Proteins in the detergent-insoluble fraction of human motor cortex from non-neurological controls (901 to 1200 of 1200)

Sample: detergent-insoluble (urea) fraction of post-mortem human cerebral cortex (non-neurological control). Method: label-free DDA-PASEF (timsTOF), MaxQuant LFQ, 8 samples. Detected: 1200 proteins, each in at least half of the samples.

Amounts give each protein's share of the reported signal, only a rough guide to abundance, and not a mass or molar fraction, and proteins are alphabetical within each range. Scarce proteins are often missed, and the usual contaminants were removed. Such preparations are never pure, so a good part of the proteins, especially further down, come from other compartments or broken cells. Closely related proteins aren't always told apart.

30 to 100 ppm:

| gene | usual location |
| --- | --- |
| ABCE1 | cytoplasm and mitochondrion |
| ABCF1 | cytoplasm and nucleus |
| ACLY | cytoplasm and cytosol |
| ACOT8 | peroxisome |
| ACTA2/ACTG2 | cytoplasm and cytoskeleton |
| ADD3 | cytoplasm and cytoskeleton |
| ADGRB2 | cell membrane and secreted |
| ADGRB3 | cell membrane |
| ADGRL1 | cell membrane and cell projection |
| AFG1L | mitochondrion |
| AGAP1 | cytoplasm |
| AKT1 | cytoplasm and nucleus |
| ALB | secreted |
| ALDH18A1 | mitochondrion |
| AP1M1 | Golgi and cytoplasmic vesicle |
| ARC | extracellular vesicle membrane and postsynaptic cell membrane |
| ARHGEF11 | cytoplasm and membrane |
| ARL2 | mitochondrion and cytoplasm |
| ASNS |  |
| ATG2B | preautophagosomal structure membrane and lipid droplet |
| ATP2B4 | cell membrane and cell projection |
| ATP5MG | mitochondrion |
| ATP6V1C1 | cytoplasmic vesicle and secretory vesicle |
| BAG5 |  |
| BAG6 | cytoplasm and cytosol |
| BIN1 | nucleus and cytoplasm |
| C2CD2 | membrane |
| C2CD2L | endoplasmic reticulum and cell membrane |
| CACNA2D1 | membrane and cell membrane |
| CADPS2 | cytoplasmic vesicle membrane and synapse |
| CAMK1 | cytoplasm and nucleus |
| CAMSAP2 | cytoplasm and cytoskeleton |
| CAMSAP3 | cytoplasm and cytoskeleton |
| CAPRIN1 | cytoplasm and cytoplasmic ribonucleoprotein granule |
| CARM1 | nucleus and cytoplasm |
| CASK | nucleus and cytoplasm |
| CDC42BPA | cytoplasm and cell projection |
| CDKL5 | nucleus and cytoplasm |
| CEP170 | cytoplasm and cytoskeleton |
| CHCHD6 | mitochondrion |
| CHN1 |  |
| COMT | cytoplasm and cell membrane |
| COPB1 | cytoplasm and Golgi |
| COQ9 | mitochondrion |
| CSK | cytoplasm and cell membrane |
| CSNK2A1/CSNK2A3 | nucleus |
| CTPS1 | cytoplasm and cytosol |
| DCTN2 | cytoplasm and cytoskeleton |
| DDAH1 |  |
| DDX17 | nucleus and nucleolus |
| DDX19A | cytoplasm and nucleus |
| DGKZ | nucleus and cytoplasm |
| DIP2C |  |
| DNAJA1 | membrane and cytoplasm |
| DNAJB1 | cytoplasm and nucleus |
| DTX3 | cytoplasm |
| DYNLT3 | nucleus and cytoplasm |
| EARS2 | mitochondrion |
| EFHD2 | membrane raft |
| EHD1 | recycling endosome membrane and early endosome membrane |
| EIF4G2 |  |
| EIF4H | cytoplasm and perinuclear region |
| ELMOD1 |  |
| ENPP6 | cell membrane |
| EPN1 | cytoplasm and cell membrane |
| EXOC1 | midbody and midbody ring |
| EXOC7 | cytoplasm and cytosol |
| FAM171A1 | cell membrane |
| FAM171B | cytoplasmic granule and membrane |
| FBL | nucleus and nucleolus |
| FDXR | mitochondrion |
| FKBP4 | cytoplasm and cytosol |
| FN1 | secreted and extracellular space |
| FUBP3 | nucleus |
| GAK | cytoplasm and perinuclear region |
| GAPVD1 | membrane and endosome |
| GK/GK3 | mitochondrion and nucleus |
| GOPC | cytoplasm and Golgi |
| GRIN1 | cell membrane and postsynaptic cell membrane |
| GRM5 | cell membrane |
| GSPT1 |  |
| GUF1 | mitochondrion |
| HSDL2 | peroxisome and mitochondrion |
| IARS1 | cytoplasm and cytosol |
| IFIT5 | cell projection and ruffle membrane |
| IMPDH2 | cytoplasm and nucleus |
| INPP4A | early endosome membrane and recycling endosome membrane |
| IPO5 | cytoplasm and nucleus |
| IPO9 | cytoplasm and nucleus |
| IRS2 | cytoplasm and cytosol |
| IVD | mitochondrion |
| KARS1 | cytoplasm and cytosol |
| KIF3A | cytoplasm and cytoskeleton |
| KIF5A | cytoplasm and perinuclear region |
| KIFAP3 |  |
| KIFBP | cytoplasm and cytoskeleton |
| KLC1 | cell projection and growth cone |
| KLC2 | cytoplasm and cytoskeleton |
| KLHL22 | cytoplasm and cytosol |
| LDHD | mitochondrion |
| LIMCH1 | cytoplasm and cytoskeleton |
| LRRC7 | cytoplasm and postsynaptic density |
| MAP1S | nucleus and cytoplasm |
| MAST1 | cell membrane and cytoplasm |
| MMUT | mitochondrion and cytoplasm |
| MPRIP | cytoplasm and cytoskeleton |
| MTIF2 | mitochondrion |
| MTMR6 | cytoplasm and endoplasmic reticulum |
| MTOR | lysosome and endoplasmic reticulum |
| MYH14 |  |
| MYL12A/MYL12B |  |
| MYL6 |  |
| MYO1B |  |
| MYO6 | Golgi and nucleus |
| NBAS | cytoplasm and endoplasmic reticulum |
| NDUFA6 | mitochondrion |
| NDUFB5 | mitochondrion |
| NEDD4L | cytoplasm and Golgi |
| NFASC | cell membrane and cell junction |
| NMRAL1 | cytoplasm and perinuclear region |
| NPTN | cell membrane and postsynaptic density |
| NUAK1 | nucleus and cytoplasm |
| NUDCD3 |  |
| NUMA1 | nucleus and nucleoplasm |
| OLA1 | cytoplasm and nucleus |
| OSBPL8 | endoplasmic reticulum and nucleus |
| OSTF1 | cytoplasm |
| PA2G4 | cytoplasm and nucleus |
| PABPC1/PABPC3 | cytoplasm and stress granule |
| PABPC1L2A |  |
| PACSIN1 | cytoplasm and cell projection |
| PAFAH1B3 | cytoplasm |
| PAK5 | mitochondrion and cytoplasm |
| PARP1 | chromosome and nucleus |
| PDE1A |  |
| PGBD5 | nucleus |
| PIP4K2A | cell membrane and nucleus |
| PITPNM3 | endomembrane system |
| PLCD1 |  |
| PLCL2 | cytoplasm |
| PLEKHA2 | cytoplasm and cell membrane |
| PLEKHA5 | cytoplasm |
| PPFIA4 | cytoplasm and cell surface |
| PPOX | mitochondrion |
| PPP1CC | cytoplasm and nucleus |
| PPP3CA | cytoplasm and cell membrane |
| PPP6C | mitochondrion and cytoplasm |
| PRICKLE2 | nucleus |
| PRKAA2 | cytoplasm and nucleus |
| PRKDC | nucleus and nucleolus |
| PSMC1 | cytoplasm and nucleus |
| PSMC2 | cytoplasm |
| PSMD1 |  |
| PSMD4 |  |
| PSMF1 | cytoplasm and endoplasmic reticulum |
| PTPN5 | endoplasmic reticulum |
| RAB31 | Golgi and early endosome |
| RAB35 | cell membrane and membrane |
| RABEP1 | cytoplasm and early endosome |
| RANBP2 | nucleus and nuclear pore complex |
| RAP1A | cell membrane and cytoplasm |
| RAP1GAP2 | cytoplasm and perinuclear region |
| RARS1 | cytoplasm and cytosol |
| RASGRF1 |  |
| RFTN1 | cell membrane and cytoplasm |
| RIC8A | cytoplasm and cell cortex |
| RIMS1 | cell membrane and synapse |
| RPL10A | cytoplasm |
| RPL12 | cytoplasm |
| RPL17 | cytoplasm |
| RPL7 | cytoplasm |
| RPS15A | cytoplasm and nucleus |
| RPS3 | cytoplasm and nucleus |
| RPS6KA2 | nucleus and cytoplasm |
| RPTOR | lysosome and cytoplasm |
| RTRAF | nucleus and cytoplasm |
| SAR1A | endoplasmic reticulum and Golgi |
| SCFD1 | cytoplasm and endoplasmic reticulum |
| SEC13 | cytoplasmic vesicle and copii-coated vesicle membrane |
| SEC24B | cytoplasmic vesicle and copii-coated vesicle membrane |
| SEPTIN11 | cytoplasm and cytoskeleton |
| SFXN3 | mitochondrion |
| SH2D5 | postsynaptic density |
| SHTN1 | perikaryon and cell projection |
| SKIC2 | nucleus and cytoplasm |
| SKIC8 | nucleus and cytoplasm |
| SLC12A2 | basolateral cell membrane |
| SLC25A13 | mitochondrion |
| SLC3A2 | apical cell membrane and cell membrane |
| SLC4A1 | cell membrane and basolateral cell membrane |
| SLC4A4 | basolateral cell membrane and cell membrane |
| SND1 | cytoplasm and nucleus |
| SNX17 | cytoplasm and early endosome |
| SNX3 | early endosome and cytoplasmic vesicle |
| SPART | cytoplasm and midbody |
| SPHK2 | cytoplasm and nucleus |
| SRR |  |
| STK24/STK25 | cytoplasm and nucleus |
| STRN | cytoplasm and membrane |
| STXBP6 | cytoplasm and membrane |
| SUGP2 | nucleus |
| TACO1 | mitochondrion |
| TBC1D15 | cytoplasm |
| TBRG4 | mitochondrion |
| TCP11L1 |  |
| TIAM2 | cytoplasm and cell projection |
| TIMM44 | mitochondrion |
| TJP1 | cell membrane and cell junction |
| TNPO3 | nucleus and cytoplasm |
| TNS1 | cell surface and cell junction |
| TRAPPC10 | Golgi |
| TRIM25 | cytoplasm and stress granule |
| TRIM36 | cytoplasm and cytoplasmic vesicle |
| TSC2 | lysosome and cytoplasm |
| U2AF1/U2AF1L4 | nucleus |
| UBA5 | cytoplasm and nucleus |
| UBAP2L | nucleus and chromosome |
| USP22/USP27X | nucleus and cytoplasm |
| USP7 | nucleus and cytoplasm |
| VCP | cytoplasm and cytosol |
| VPS11 | endosome and late endosome membrane |
| VPS16 | late endosome membrane and lysosome |
| VPS51 | Golgi and recycling endosome |
| WARS2 | mitochondrion |
| YARS1 | cytoplasm and nucleus |

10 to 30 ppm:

| gene | usual location |
| --- | --- |
| AARS2 | mitochondrion |
| AIMP2 | cytoplasm and cytosol |
| AIP | cytoplasm |
| ARHGAP21 | Golgi and cell junction |
| ARHGEF12 | cytoplasm and membrane |
| ARHGEF6 | cell projection and lamellipodium |
| ATG3 | cytoplasm |
| ATL2 | endoplasmic reticulum |
| BLTP3B | cytoplasm and cytosol |
| CCDC88A | cell membrane and cytoplasm |
| CDH2 | cell membrane and sarcolemma |
| CELF1 | nucleus and cytoplasm |
| COPE | cytoplasm and Golgi |
| DGKI | cell projection and axon |
| DMD | cell membrane and sarcolemma |
| DYNC1I2 | cytoplasm and cytoskeleton |
| EHD2 | cell membrane and membrane |
| EIF4G3 |  |
| EIPR1 | Golgi |
| ELMO2 | cytoplasm and cytosol |
| EXOC8 | cytoplasm and perinuclear region |
| FH | mitochondrion and cytoplasm |
| FRMD4A | cytoplasm and cytoskeleton |
| FXR2 | cytoplasm and cytoplasmic ribonucleoprotein granule |
| GUCY1A2 | cytoplasm |
| HACD3 | endoplasmic reticulum |
| IPO7 | cytoplasm and nucleus |
| LMTK3 | membrane and cell projection |
| LRRC14 | cytoplasm |
| LRRC40 |  |
| MTFR1L | mitochondrion |
| MTMR1 | cell membrane and cytoplasm |
| NOP58 | nucleus and nucleolus |
| NOVA1 | nucleus |
| OSBPL6 | cytoplasm and cytosol |
| PALS1 | Golgi and cell membrane |
| PCYT2 |  |
| PIK3R1 |  |
| PIK3R4 | late endosome and cytoplasmic vesicle |
| PITPNM1 | cytoplasm and Golgi |
| PKP4 | cell junction and desmosome |
| PPP1R16B | cell membrane and nucleus |
| PPP1R3F | membrane |
| PPP2R2C |  |
| PRKAB2 |  |
| PRKCI | cytoplasm and membrane |
| PRUNE1 | cytoplasm and nucleus |
| PSMD13 |  |
| PTEN | cytoplasm and nucleus |
| PTRHD1 |  |
| RANGAP1 | cytoplasm and nucleus |
| RPS6KA5 | nucleus and cytoplasm |
| SARDH | mitochondrion |
| SCAI | membrane and nucleus |
| SEC24A | cytoplasmic vesicle and copii-coated vesicle membrane |
| SFPQ | nucleus and cytoplasm |
| SHISA7 | postsynaptic density membrane |
| SLC27A4 | endoplasmic reticulum |
| SNRNP200 | nucleus |
| SNX9 | cytoplasmic vesicle membrane and cell membrane |
| SPIRE1 | cytoplasm and cytoskeleton |
| SRGAP3 |  |
| STX5 | endoplasmic reticulum and Golgi |
| TAB1 | cytoplasm and cytosol |
| TFCP2 | nucleus |
| TGFBRAP1 | cytoplasm and early endosome |
| TOMM22 | mitochondrion |
| TPD52 |  |
| TSC1 | lysosome and cytoplasm |
| UFL1 | endoplasmic reticulum and cytoplasm |
| USP4 | cytoplasm and nucleus |
| VAPB | endoplasmic reticulum |
| VPS33A | cytoplasmic vesicle and late endosome membrane |
| VPS4B | late endosome membrane |

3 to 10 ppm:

  GIGYF2